## Ixodes ricinus Cathepsin C (A8D0K2)

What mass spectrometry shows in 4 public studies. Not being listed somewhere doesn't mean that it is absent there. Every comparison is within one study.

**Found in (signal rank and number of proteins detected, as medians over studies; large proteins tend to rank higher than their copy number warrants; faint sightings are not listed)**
- midgut — no. 29 of 620 (4 studies, 10 to 50)

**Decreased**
- midgut of Ixodes ricinus nymphs; fully fed vs unfed: 2.1-fold (n=3)
- midgut of adult female Ixodes ricinus ticks; 4 days after detachment vs unfed: 2.6-fold (n=3)
- midgut of adult female Ixodes ricinus ticks; 6 days after detachment vs unfed: 1.6-fold (n=3)